Canis lupus PGS1 CDP-diacylglycerol--glycerol-3-phosphate 3-phosphatidyltransferase [F1PYJ9]

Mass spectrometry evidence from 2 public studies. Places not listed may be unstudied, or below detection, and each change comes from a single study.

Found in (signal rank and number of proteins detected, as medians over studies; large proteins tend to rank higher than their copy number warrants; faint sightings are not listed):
• endothelial colony-forming cells  rank 4100 of 7200 (1 study)

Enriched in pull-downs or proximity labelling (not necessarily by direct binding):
• anti-GFP pull-downs from MDCK-C7 cells expressing tagged human claudins or GFP; claudin 1 pull-down vs GFP alone: 3.1-fold (n=4)
• anti-GFP pull-downs from MDCK-C7 cells expressing tagged human claudins or GFP; claudin 11 pull-down vs GFP alone: 2.2-fold (n=4)
• anti-GFP pull-downs from MDCK-C7 cells expressing tagged human claudins or GFP; claudin 15 pull-down vs GFP alone: 2.9-fold (n=4)
• anti-GFP pull-downs from MDCK-C7 cells expressing tagged human claudins or GFP; claudin 18.1 pull-down vs GFP alone: 3.7-fold (n=4); this study has 4 more such comparisons